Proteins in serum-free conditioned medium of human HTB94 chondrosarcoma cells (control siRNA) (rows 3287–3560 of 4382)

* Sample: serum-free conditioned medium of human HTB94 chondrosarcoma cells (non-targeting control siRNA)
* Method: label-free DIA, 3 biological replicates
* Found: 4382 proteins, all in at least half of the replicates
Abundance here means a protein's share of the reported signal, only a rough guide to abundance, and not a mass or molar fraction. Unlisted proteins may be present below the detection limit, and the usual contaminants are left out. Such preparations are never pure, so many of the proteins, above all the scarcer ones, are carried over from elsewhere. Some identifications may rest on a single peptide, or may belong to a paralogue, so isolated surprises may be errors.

3287. COMMD4 – COMM domain-containing protein 4: 12 ppm, usual location: cytoplasm and nucleus
3288. KYAT1 – Kynurenine--oxoglutarate transaminase 1: 12 ppm, usual location: cytoplasm and cytosol
3289. B4GALNT1 – Beta-1,4 N-acetylgalactosaminyltransferase 1: 12 ppm, usual location: Golgi
3290. CPS1 – Carbamoyl-phosphate synthase [ammonia], mitochondrial: 12 ppm, usual location: mitochondrion and nucleus
3291. CKMT1A – Creatine kinase U-type, mitochondrial: 12 ppm, usual location: mitochondrion
3292. STK3 – Serine/threonine-protein kinase 3: 12 ppm, usual location: cytoplasm and nucleus
3293. TACO1 – Translational activator of cytochrome c oxidase 1: 12 ppm, usual location: mitochondrion
3294. RAD1 – Cell cycle checkpoint protein RAD1: 12 ppm, usual location: nucleus
3295. PCDH1 – Protocadherin-1: 12 ppm, usual location: cell junction and cell membrane
3296. RPUSD2 – Pseudouridylate synthase RPUSD2: 12 ppm
3297. VEGFB – Vascular endothelial growth factor B: 12 ppm, usual location: secreted
3298. ATF7IP – Activating transcription factor 7-interacting protein 1: 12 ppm, usual location: nucleus
3299. RIOK2 – Serine/threonine-protein kinase RIO2: 12 ppm, usual location: cytoplasm
3300. ARFGAP2 – ADP-ribosylation factor GTPase-activating protein 2: 12 ppm, seen in 2 of 3, usual location: cytoplasm and Golgi
3301. EDC4 – Enhancer of mRNA-decapping protein 4: 12 ppm, usual location: cytoplasm and p-body
3302. AKAP12 – A-kinase anchor protein 12: 12 ppm, usual location: cytoplasm and cell cortex
3303. CYB5B – Cytochrome b5 type B: 12 ppm, usual location: mitochondrion
3304. UQCC1 – Ubiquinol-cytochrome c reductase complex assembly factor 1: 12 ppm, usual location: mitochondrion and cytoplasmic vesicle
3305. RIPK1 – Receptor-interacting serine/threonine-protein kinase 1: 12 ppm, usual location: cytoplasm and cell membrane
3306. OSBPL3 – Oxysterol-binding protein-related protein 3: 12 ppm, usual location: endoplasmic reticulum and cytoplasm
3307. ACTR1B – Beta-centractin: 12 ppm, usual location: cytoplasm and cytoskeleton
3308. RNF114 – E3 ubiquitin-protein ligase RNF114: 12 ppm, seen in 2 of 3, usual location: cytoplasm and nucleus
3309. NARS2 – Asparaginyl-tRNA synthetase: 12 ppm, usual location: mitochondrion
3310. MYO6 – Unconventional myosin-VI: 12 ppm, usual location: Golgi and nucleus
3311. DDX41 – Probable ATP-dependent RNA helicase DDX41: 12 ppm, seen in 2 of 3, usual location: nucleus and cytoplasm
3312. DDX56 – Probable ATP-dependent RNA helicase DDX56: 12 ppm, usual location: nucleus and nucleolus
3313. DNAJC21 – DnaJ homolog subfamily C member 21: 12 ppm, usual location: cytoplasm and nucleus
3314. RCHY1 – RING finger and CHY zinc finger domain-containing protein 1: 12 ppm, usual location: nucleus and cytoplasm
3315. LRRC4B – Leucine-rich repeat-containing protein 4B: 12 ppm, usual location: membrane and presynaptic cell membrane
3316. CDK1 – Cyclin-dependent kinase 1: 12 ppm, seen in 2 of 3, usual location: nucleus and cytoplasm
3317. HIP1 – Huntingtin-interacting protein 1: 12 ppm, usual location: cytoplasm and nucleus
3318. RPS6KA3 – Ribosomal protein S6 kinase alpha-3: 12 ppm, usual location: nucleus and cytoplasm
3319. GTF3C4 – General transcription factor 3C polypeptide 4: 12 ppm, usual location: nucleus
3320. TAX1BP1 – Tax1-binding protein 1: 12 ppm, usual location: cytoplasm and mitochondrion
3321. SEMA3C – Semaphorin-3C: 12 ppm, usual location: secreted
3322. RPP25L – Ribonuclease P protein subunit p25-like protein: 12 ppm, usual location: nucleus
3323. NTMT1 – N-terminal Xaa-Pro-Lys N-methyltransferase 1: 12 ppm, usual location: nucleus
3324. CD33 – Myeloid cell surface antigen CD33: 12 ppm, usual location: cell membrane and peroxisome
3325. RNF213 – E3 ubiquitin-protein ligase RNF213: 12 ppm, usual location: cytoplasm and cytosol
3326. NIP7 – 60S ribosome subunit biogenesis protein NIP7 homolog: 12 ppm, usual location: nucleus and nucleolus
3327. MTHFS – 5-formyltetrahydrofolate cyclo-ligase: 12 ppm, usual location: cytoplasm
3328. LRP6 – Low-density lipoprotein receptor-related protein 6: 12 ppm, seen in 2 of 3, usual location: cell membrane and endoplasmic reticulum
3329. PTPN12 – Tyrosine-protein phosphatase non-receptor type 12: 12 ppm, usual location: cytoplasm and cell junction
3330. MGP – Matrix Gla protein: 12 ppm, usual location: secreted
3331. WDR45 – WD repeat domain phosphoinositide-interacting protein 4: 12 ppm, usual location: preautophagosomal structure and cytoplasm
3332. SNF8 – Vacuolar-sorting protein SNF8: 12 ppm, usual location: cytoplasm and endosome membrane
3333. IFIT5 – Interferon-induced protein with tetratricopeptide repeats 5: 12 ppm, usual location: cell projection and ruffle membrane
3334. MTRES1 – Mitochondrial transcription rescue factor 1: 12 ppm, seen in 2 of 3, usual location: mitochondrion
3335. MON2 – Protein MON2 homolog: 12 ppm, usual location: early endosome membrane
3336. FHOD1 – FH1/FH2 domain-containing protein 1: 12 ppm, usual location: cytoplasm and cytoskeleton
3337. SDK1 – Protein sidekick-1: 12 ppm, seen in 2 of 3, usual location: cell membrane and synapse
3338. METTL5 – rRNA N(6)-adenosine-methyltransferase METTL5: 12 ppm, usual location: nucleus and presynapse
3339. WDR75 – WD repeat-containing protein 75: 12 ppm, usual location: nucleus and nucleolus
3340. COL11A2 – Collagen alpha-2(XI) chain: 12 ppm, usual location: secreted and extracellular space
3341. TSR1 – Pre-rRNA-processing protein TSR1 homolog: 12 ppm, usual location: nucleus and nucleolus
3342. P3H4 – Endoplasmic reticulum protein SC65: 12 ppm, usual location: endoplasmic reticulum
3343. CYB5R3 – NADH-cytochrome b5 reductase 3: 12 ppm, usual location: endoplasmic reticulum and mitochondrion
3344. MZT1 – Mitotic-spindle organizing protein 1: 12 ppm, usual location: cytoplasm and cytoskeleton
3345. ATP2B1 – Plasma membrane calcium-transporting ATPase 1: 12 ppm, usual location: cell membrane and basolateral cell membrane
3346. TOR1AIP1 – Torsin-1A-interacting protein 1: 12 ppm, usual location: nucleus
3347. ATP1B1 – Sodium/potassium-transporting ATPase subunit beta-1: 11 ppm, usual location: cell membrane and apical cell membrane
3348. MECP2 – Methyl-CpG-binding protein 2: 11 ppm, seen in 2 of 3, usual location: nucleus
3349. PPP6R1 – Serine/threonine-protein phosphatase 6 regulatory subunit 1: 11 ppm, usual location: cytoplasm
3350. TENM2 – Teneurin-2: 11 ppm, usual location: cell membrane and presynaptic cell membrane
3351. CXADR – Coxsackievirus and adenovirus receptor: 11 ppm, usual location: cell membrane and basolateral cell membrane
3352. PLD3 – 5'-3' exonuclease PLD3: 11 ppm, seen in 2 of 3, usual location: endoplasmic reticulum and lysosome
3353. COMP – Cartilage oligomeric matrix protein: 11 ppm, usual location: secreted and extracellular space
3354. RRM2 – Ribonucleoside-diphosphate reductase subunit M2: 11 ppm, usual location: cytoplasm and nucleus
3355. SNX18 – Sorting nexin-18: 11 ppm, usual location: endomembrane system and endosome membrane
3356. TACC3 – Transforming acidic coiled-coil-containing protein 3: 11 ppm, usual location: cytoplasm and cytoskeleton
3357. DHX57 – Putative ATP-dependent RNA helicase DHX57: 11 ppm
3358. AP3M2 – AP-3 complex subunit mu-2: 11 ppm, usual location: Golgi and cytoplasmic vesicle membrane
3359. ADD3 – Gamma-adducin: 11 ppm, usual location: cytoplasm and cytoskeleton
3360. NFKBIB – NF-kappa-B inhibitor beta: 11 ppm, usual location: cytoplasm and nucleus
3361. NCBP3 – Nuclear cap-binding protein subunit 3: 11 ppm, usual location: nucleus and cytoplasm
3362. BAG4 – BAG family molecular chaperone regulator 4: 11 ppm, usual location: cytoplasm
3363. RFTN1 – Raftlin: 11 ppm, usual location: cell membrane and cytoplasm
3364. ORC2 – Origin recognition complex subunit 2: 11 ppm, usual location: nucleus
3365. NRCAM – Neuronal cell adhesion molecule: 11 ppm, usual location: cell membrane and cell projection
3366. FKBP14 – Peptidyl-prolyl cis-trans isomerase FKBP14: 11 ppm, usual location: endoplasmic reticulum
3367. SNX8 – Sorting nexin-8: 11 ppm, usual location: early endosome membrane
3368. FLOT2 – Flotillin-2: 11 ppm, usual location: cell membrane and membrane
3369. B4GALT2 – Beta-1,4-galactosyltransferase 2: 11 ppm, usual location: Golgi
3370. TMEM237 – Transmembrane protein 237: 11 ppm, seen in 2 of 3, usual location: membrane and cell projection
3371. MTRR – Methionine synthase reductase: 11 ppm, usual location: cytoplasm
3372. WASH6P – WAS protein family homolog 6: 11 ppm, usual location: early endosome membrane and recycling endosome membrane
3373. SRA1 – Steroid receptor RNA activator 1: 11 ppm, usual location: nucleus and cytoplasm
3374. GSTT1 – Glutathione S-transferase theta-1: 11 ppm, usual location: cytoplasm
3375. CST7 – Cystatin-F: 11 ppm, usual location: secreted and cytoplasm
3376. CEP43 – Centrosomal protein 43: 11 ppm, usual location: cytoplasm and cytoskeleton
3377. ADAM22 – Disintegrin and metalloproteinase domain-containing protein 22: 11 ppm, usual location: cell membrane and cell projection
3378. HADHA – Trifunctional enzyme subunit alpha, mitochondrial: 11 ppm, usual location: mitochondrion
3379. ST3GAL4 – CMP-N-acetylneuraminate-beta-galactosamide-alpha-2,3-sialyltransferase 4: 11 ppm, usual location: Golgi and secreted
3380. TOR2A – Torsin-2A: 11 ppm, usual location: endoplasmic reticulum
3381. RBM14 – RNA-binding protein 14: 11 ppm, usual location: nucleus and nucleolus
3382. PPFIBP2 – Liprin-beta-2: 11 ppm
3383. FASTKD5 – FAST kinase domain-containing protein 5, mitochondrial: 11 ppm, usual location: mitochondrion
3384. GINS1 – DNA replication complex GINS protein PSF1: 11 ppm, usual location: nucleus and chromosome
3385. TACC2 – Transforming acidic coiled-coil-containing protein 2: 11 ppm, usual location: cytoplasm and nucleus
3386. TBC1D10B – TBC1 domain family member 10B: 11 ppm, usual location: cytoplasm and cell membrane
3387. MATN1 – Matrilin-1: 11 ppm, usual location: secreted and extracellular space
3388. SARS2 – Serine--tRNA ligase, mitochondrial: 11 ppm, usual location: mitochondrion
3389. NUBP1 – Cytosolic Fe-S cluster assembly factor NUBP1: 11 ppm, usual location: cytoplasm and nucleus
3390. NBN – Nibrin: 11 ppm, usual location: nucleus and chromosome
3391. VAT1L – Synaptic vesicle membrane protein VAT-1 homolog-like: 11 ppm
3392. SRXN1 – Sulfiredoxin-1: 11 ppm, usual location: cytoplasm
3393. AOC1 – Diamine oxidase [copper-containing]: 11 ppm, usual location: secreted and extracellular space
3394. C12orf57 – Protein C10: 11 ppm, usual location: cytoplasm
3395. VPS53 – Vacuolar protein sorting-associated protein 53 homolog: 11 ppm, usual location: Golgi and endosome membrane
3396. EXOC3 – Exocyst complex component 3: 11 ppm, usual location: cytoplasm and perinuclear region
3397. GOLPH3 – Golgi phosphoprotein 3: 11 ppm, usual location: Golgi and mitochondrion
3398. TDP1 – Tyrosyl-DNA phosphodiesterase 1: 11 ppm, usual location: nucleus and cytoplasm
3399. VIRMA – Protein virilizer homolog: 11 ppm, usual location: nucleus and nucleoplasm
3400. FAM114A2 – Protein FAM114A2: 11 ppm
3401. ANAPC1 – Anaphase-promoting complex subunit 1: 11 ppm
3402. GFER – FAD-linked sulfhydryl oxidase ALR: 11 ppm, usual location: mitochondrion and cytoplasm
3403. PDCL – Phosducin-like protein: 11 ppm, usual location: cell projection and cilium
3404. ZC3H13 – Zinc finger CCCH domain-containing protein 13: 11 ppm, usual location: nucleus and nucleoplasm
3405. UAP1L1 – UDP-N-acetylhexosamine pyrophosphorylase-like protein 1: 11 ppm
3406. AACS – Acetoacetyl-CoA synthetase: 11 ppm, usual location: cytoplasm and cytosol
3407. TCEAL4 – Transcription elongation factor A protein-like 4: 11 ppm, usual location: nucleus
3408. HSP90AA2P – Heat shock protein HSP 90-alpha A2: 11 ppm, usual location: cytoplasm
3409. GSK3B – Glycogen synthase kinase-3 beta: 11 ppm, usual location: cytoplasm and nucleus
3410. DPH1 – 2-(3-amino-3-carboxypropyl)histidine synthase subunit 1: 11 ppm, usual location: nucleus and cytoplasm
3411. OPTN – Optineurin: 11 ppm, usual location: cytoplasm and perinuclear region
3412. KDM2A – Lysine-specific demethylase 2A: 11 ppm, usual location: nucleus and nucleoplasm
3413. HSCB – Iron-sulfur cluster co-chaperone protein HscB: 11 ppm, usual location: cytoplasm and mitochondrion
3414. SPG21 – Maspardin: 10 ppm, seen in 2 of 3, usual location: cytoplasm and cytosol
3415. BOD1L1 – Biorientation of chromosomes in cell division protein 1-like 1: 10 ppm, usual location: chromosome
3416. NOSIP – Nitric oxide synthase-interacting protein: 10 ppm, usual location: cytoplasm and nucleus
3417. UBAC1 – Ubiquitin-associated domain-containing protein 1: 10 ppm, usual location: cytoplasm
3418. TXNL4B – Thioredoxin-like protein 4B: 10 ppm, usual location: nucleus
3419. NT5DC2 – 5'-nucleotidase domain-containing protein 2: 10 ppm, usual location: cytoplasm
3420. BRD3 – Bromodomain-containing protein 3: 10 ppm, usual location: nucleus and chromosome
3421. UHRF2 – E3 ubiquitin-protein ligase UHRF2: 10 ppm, seen in 2 of 3, usual location: nucleus and chromosome
3422. LEFTY1 – Left-right determination factor 1: 10 ppm, usual location: secreted
3423. SMARCAD1 – SWI/SNF-related matrix-associated actin-dependent regulator of chromatin subfamily A containing DEAD/H box 1: 10 ppm, usual location: nucleus and chromosome
3424. HADHB – Trifunctional enzyme subunit beta, mitochondrial: 10 ppm, usual location: mitochondrion and endoplasmic reticulum
3425. TAF10 – Transcription initiation factor TFIID subunit 10: 10 ppm, usual location: nucleus
3426. TUBGCP4 – Gamma-tubulin complex component 4: 10 ppm, usual location: cytoplasm and cytoskeleton
3427. CNRIP1 – CB1 cannabinoid receptor-interacting protein 1: 10 ppm
3428. PTPN14 – Tyrosine-protein phosphatase non-receptor type 14: 10 ppm, seen in 2 of 3, usual location: cytoplasm and cytoskeleton
3429. NTAN1 – Protein N-terminal asparagine amidohydrolase: 10 ppm, usual location: cytoplasm
3430. FAM118B – Protein FAM118B: 10 ppm, usual location: nucleus and cajal body
3431. GATAD2A – Transcriptional repressor p66-alpha: 10 ppm, usual location: nucleus and chromosome
3432. CIP2A – Protein CIP2A: 10 ppm, seen in 2 of 3, usual location: cytoplasm and chromosome
3433. NOB1 – RNA-binding protein NOB1: 10 ppm, usual location: nucleus
3434. PES1 – Pescadillo homolog: 10 ppm, usual location: nucleus and nucleolus
3435. MICAL3 – [F-actin]-monooxygenase MICAL3: 10 ppm, seen in 2 of 3, usual location: cytoplasm and cell cortex
3436. ARID1B – AT-rich interactive domain-containing protein 1B: 10 ppm, usual location: nucleus
3437. CNPY3 – Protein canopy homolog 3: 10 ppm, seen in 2 of 3, usual location: endoplasmic reticulum
3438. ERVK3-1 – Endogenous retrovirus group K3 member 1: 10 ppm
3439. MFAP2 – Microfibrillar-associated protein 2: 10 ppm, usual location: secreted and extracellular space
3440. CRIP2 – Cysteine-rich protein 2: 10 ppm
3441. DNAJC1 – DnaJ homolog subfamily C member 1: 10 ppm, usual location: endoplasmic reticulum and nucleus
3442. PPP1R12C – Protein phosphatase 1 regulatory subunit 12C: 10 ppm, usual location: cytoplasm and cytoskeleton
3443. SURF4 – Surfeit locus protein 4: 10 ppm, usual location: endoplasmic reticulum and Golgi
3444. BOLA3 – BolA-like protein 3: 10 ppm, usual location: mitochondrion
3445. RRAGC – Ras-related GTP-binding protein C: 10 ppm, usual location: cytoplasm and nucleus
3446. SPECC1 – Cytospin-B: 10 ppm, usual location: nucleus and membrane
3447. RBM42 – RNA-binding protein 42: 10 ppm, usual location: nucleus and cytoplasm
3448. CCDC86 – Coiled-coil domain-containing protein 86: 10 ppm, usual location: nucleus and chromosome
3449. PAAF1 – Proteasomal ATPase-associated factor 1: 10 ppm
3450. UEVLD – Ubiquitin-conjugating enzyme E2 variant 3: 10 ppm
3451. SLC44A1 – Choline transporter-like protein 1: 10 ppm, usual location: cell membrane and mitochondrion
3452. SCRIB – Protein scribble homolog: 10 ppm, usual location: cell membrane and cell junction
3453. CLPP – ATP-dependent Clp protease proteolytic subunit, mitochondrial: 10 ppm, usual location: mitochondrion
3454. GOLGA1 – Golgin subfamily A member 1: 10 ppm, usual location: Golgi and cytoplasmic vesicle
3455. GINM1 – Glycoprotein integral membrane protein 1: 10 ppm, usual location: membrane
3456. UBE2T – Ubiquitin-conjugating enzyme E2 T: 10 ppm, usual location: nucleus
3457. SPATS2L – SPATS2-like protein: 10 ppm, usual location: cytoplasm and nucleus
3458. POGLUT3 – Protein O-glucosyltransferase 3: 10 ppm, usual location: endoplasmic reticulum
3459. ROR1 – Inactive tyrosine-protein kinase transmembrane receptor ROR1: 10 ppm, usual location: membrane and cell projection
3460. DDX51 – ATP-dependent RNA helicase DDX51: 10 ppm, usual location: nucleus and nucleolus
3461. DDX50 – ATP-dependent RNA helicase DDX50: 10 ppm, usual location: nucleus and nucleolus
3462. HOMER3 – Homer protein homolog 3: 9.9 ppm, usual location: cytoplasm and postsynaptic density
3463. JMJD6 – Bifunctional arginine demethylase and lysyl-hydroxylase JMJD6: 9.9 ppm, usual location: nucleus and nucleoplasm
3464. KATNA1 – Katanin p60 ATPase-containing subunit A1: 9.9 ppm, usual location: cytoplasm and midbody
3465. SKIC3 – Superkiller complex protein 3: 9.9 ppm, usual location: cytoplasm and nucleus
3466. TLN2 – Talin-2: 9.9 ppm, usual location: cytoplasm and cell junction
3467. SMAD3 – Mothers against decapentaplegic homolog 3: 9.9 ppm, usual location: cytoplasm and nucleus
3468. MRPL38 – Large ribosomal subunit protein mL38: 9.9 ppm, usual location: mitochondrion
3469. EPM2AIP1 – EPM2A-interacting protein 1: 9.9 ppm, usual location: endoplasmic reticulum
3470. MYL6B – Myosin light chain 6B: 9.8 ppm
3471. HDHD3 – Haloacid dehalogenase-like hydrolase domain-containing protein 3: 9.8 ppm
3472. HARS2 – Histidine--tRNA ligase, mitochondrial: 9.8 ppm, usual location: mitochondrion
3473. GTF2H1 – General transcription factor IIH subunit 1: 9.8 ppm, usual location: nucleus
3474. AMDHD2 – N-acetylglucosamine-6-phosphate deacetylase: 9.8 ppm
3475. SYAP1 – Synapse-associated protein 1: 9.8 ppm, usual location: cytoplasm and perinuclear region
3476. PDCD2L – Programmed cell death protein 2-like: 9.8 ppm
3477. ARRB1 – Beta-arrestin-1: 9.7 ppm, usual location: cytoplasm and nucleus
3478. DPYD – Dihydropyrimidine dehydrogenase [NADP(+)]: 9.7 ppm, usual location: cytoplasm
3479. CLTCL1 – Clathrin heavy chain 2: 9.7 ppm, usual location: cytoplasmic vesicle membrane and membrane
3480. AMY2A/AMY2B – Pancreatic alpha-amylase: 9.7 ppm, usual location: secreted and extracellular space
3481. RAP1A – Ras-related protein Rap-1A: 9.7 ppm, usual location: cell membrane and cytoplasm
3482. RTN3 – Reticulon-3: 9.7 ppm, seen in 2 of 3, usual location: endoplasmic reticulum and Golgi
3483. RCL1 – RNA 3'-terminal phosphate cyclase-like protein: 9.7 ppm, usual location: nucleus and nucleolus
3484. EED – Polycomb protein EED: 9.7 ppm, usual location: nucleus and chromosome
3485. KANK2 – KN motif and ankyrin repeat domain-containing protein 2: 9.7 ppm, usual location: cytoplasm and mitochondrion
3486. CRELD1 – Protein disulfide isomerase CRELD1: 9.7 ppm, seen in 2 of 3, usual location: membrane
3487. NUP155 – Nuclear pore complex protein Nup155: 9.7 ppm, usual location: nucleus and nuclear pore complex
3488. ADGRE5 – Adhesion G protein-coupled receptor E5: 9.6 ppm, usual location: cell membrane and secreted
3489. RNF40 – E3 ubiquitin-protein ligase BRE1B: 9.6 ppm, usual location: nucleus
3490. BMPER – BMP-binding endothelial regulator protein: 9.6 ppm, seen in 2 of 3, usual location: secreted
3491. STK4 – Serine/threonine-protein kinase 4: 9.6 ppm, usual location: cytoplasm and nucleus
3492. KIF2C – Kinesin-like protein KIF2C: 9.6 ppm, usual location: cytoplasm and cytoskeleton
3493. RWDD4 – RWD domain-containing protein 4: 9.6 ppm
3494. CDK9 – Cyclin-dependent kinase 9: 9.6 ppm, usual location: nucleus and cytoplasm
3495. BCKDK – Branched-chain alpha-ketoacid dehydrogenase kinase: 9.5 ppm, usual location: mitochondrion
3496. RETREG2 – Reticulophagy regulator 2: 9.5 ppm, usual location: endoplasmic reticulum
3497. RSL24D1 – Probable ribosome biogenesis protein RLP24: 9.5 ppm, seen in 2 of 3, usual location: nucleus and nucleolus
3498. NSRP1 – Nuclear speckle splicing regulatory protein 1: 9.5 ppm, usual location: nucleus
3499. FURIN – Furin: 9.5 ppm, usual location: Golgi and cell membrane
3500. NADSYN1 – Glutamine-dependent NAD(+) synthetase: 9.5 ppm
3501. UBR2 – E3 ubiquitin-protein ligase UBR2: 9.5 ppm, usual location: nucleus and chromosome
3502. MBD3 – Methyl-CpG-binding domain protein 3: 9.5 ppm, usual location: nucleus and chromosome
3503. LRRC57 – Leucine-rich repeat-containing protein 57: 9.5 ppm, usual location: membrane
3504. NOC4L – Nucleolar complex protein 4 homolog: 9.5 ppm, usual location: nucleus and nucleolus
3505. PHC2 – Polyhomeotic-like protein 2: 9.4 ppm, usual location: nucleus
3506. MYO5B – Unconventional myosin-Vb: 9.4 ppm, usual location: cytoplasm
3507. IPO8 – Importin-8: 9.4 ppm, usual location: cytoplasm and nucleus
3508. UBL7 – Ubiquitin-like protein 7: 9.4 ppm
3509. MKLN1 – Muskelin: 9.3 ppm, seen in 2 of 3, usual location: cytoplasm and cytosol
3510. GNB1L – Guanine nucleotide-binding protein subunit beta-like protein 1: 9.3 ppm, usual location: cytoplasm and nucleus
3511. PGPEP1 – Pyroglutamyl-peptidase 1: 9.3 ppm, usual location: cytoplasm
3512. AHCYL2 – Adenosylhomocysteinase 3: 9.3 ppm, seen in 2 of 3, usual location: cytoplasm and microsome
3513. ARFGAP3 – ADP-ribosylation factor GTPase-activating protein 3: 9.3 ppm, usual location: cytoplasm and Golgi
3514. MAP1A – Microtubule-associated protein 1A: 9.3 ppm, usual location: cytoplasm and cytoskeleton
3515. RPP38 – Ribonuclease P protein subunit p38: 9.3 ppm, usual location: nucleus and nucleolus
3516. ANKRD28 – Serine/threonine-protein phosphatase 6 regulatory ankyrin repeat subunit A: 9.3 ppm, usual location: nucleus and nucleoplasm
3517. ARF3 – ADP-ribosylation factor 3: 9.3 ppm, usual location: Golgi and cytoplasm
3518. IWS1 – Protein IWS1 homolog: 9.3 ppm, usual location: nucleus
3519. ACVR1B – Activin receptor type-1B: 9.3 ppm, seen in 2 of 3, usual location: cell membrane
3520. SERPINA10 – Protein Z-dependent protease inhibitor: 9.2 ppm, usual location: secreted
3521. ANXA7 – Annexin A7: 9.2 ppm
3522. SEPHS2 – Selenide, water dikinase 2: 9.2 ppm
3523. POLR1A – DNA-directed RNA polymerase I subunit RPA1: 9.2 ppm, usual location: nucleus and nucleolus
3524. SNAP23 – Synaptosomal-associated protein 23: 9.2 ppm, usual location: cell membrane and synapse
3525. EGLN1 – Egl nine homolog 1: 9.2 ppm, usual location: cytoplasm and nucleus
3526. OTUD6B – Deubiquitinase OTUD6B: 9.2 ppm
3527. TCAF1 – TRPM8 channel-associated factor 1: 9.2 ppm, usual location: cell membrane
3528. DPH2 – 2-(3-amino-3-carboxypropyl)histidine synthase subunit 2: 9.2 ppm
3529. NELFA – Negative elongation factor A: 9.2 ppm, usual location: nucleus
3530. STX5 – Syntaxin-5: 9.1 ppm, seen in 2 of 3, usual location: endoplasmic reticulum and Golgi
3531. AQR – RNA helicase aquarius: 9.1 ppm, usual location: nucleus and nucleoplasm
3532. BAIAP2L1 – BAR/IMD domain-containing adapter protein 2-like 1: 9.1 ppm, usual location: cytoplasm and cytoskeleton
3533. ASAP2 – Arf-GAP with SH3 domain, ANK repeat and PH domain-containing protein 2: 9.1 ppm, usual location: cytoplasm and Golgi
3534. STRN4 – Striatin-4: 9 ppm, usual location: cytoplasm
3535. ATXN3 – Ataxin-3: 9 ppm, usual location: nucleus and lysosome
3536. IL13RA1 – Interleukin-13 receptor subunit alpha-1: 9 ppm, seen in 2 of 3, usual location: membrane
3537. KIAA1217 – Sickle tail protein homolog: 9 ppm, usual location: cytoplasm and cytoskeleton
3538. TMED10 – Transmembrane emp24 domain-containing protein 10: 9 ppm, usual location: endoplasmic reticulum and Golgi
3539. EFNA4 – Ephrin-A4: 9 ppm, usual location: cell membrane and secreted
3540. MYRF – Myelin regulatory factor: 9 ppm, usual location: endoplasmic reticulum and nucleus
3541. MILR1 – Allergin-1: 9 ppm, usual location: cell membrane
3542. SLC39A6 – Zinc transporter ZIP6: 9 ppm, usual location: cell membrane and cell projection
3543. CNTN1 – Contactin-1: 9 ppm, usual location: cell membrane
3544. KDM4A – Lysine-specific demethylase 4A: 9 ppm, usual location: nucleus
3545. ARFIP2 – Arfaptin-2: 8.9 ppm, usual location: Golgi
3546. ITGA6 – Integrin alpha-6: 8.9 ppm, usual location: cell membrane
3547. DYNLT3 – Dynein light chain Tctex-type 3: 8.9 ppm, usual location: nucleus and cytoplasm
3548. PTGR2 – Prostaglandin reductase 2: 8.9 ppm, usual location: cytoplasm
3549. CHST10 – Carbohydrate sulfotransferase 10: 8.9 ppm, usual location: Golgi
3550. GSTM2 – Glutathione S-transferase Mu 2: 8.9 ppm, usual location: cytoplasm
3551. PRIM2 – DNA primase large subunit: 8.9 ppm
3552. ZBTB7B – Zinc finger and BTB domain-containing protein 7B: 8.9 ppm, usual location: nucleus
3553. NISCH – Nischarin: 8.9 ppm, usual location: cell membrane and cytoplasm
3554. MED23 – Mediator of RNA polymerase II transcription subunit 23: 8.9 ppm, usual location: nucleus
3555. CT55 – Cancer/testis antigen 55: 8.8 ppm, usual location: cytoplasm and cytoplasmic vesicle
3556. MRGBP – MRG/MORF4L-binding protein: 8.8 ppm, usual location: nucleus
3557. RCC1L – RCC1-like G exchanging factor-like protein: 8.8 ppm, usual location: mitochondrion
3558. PRKACG – cAMP-dependent protein kinase catalytic subunit gamma: 8.8 ppm
3559. ARF6 – ADP-ribosylation factor 6: 8.8 ppm, usual location: cytoplasm and cytosol
3560. UHRF1 – E3 ubiquitin-protein ligase UHRF1: 8.8 ppm, usual location: nucleus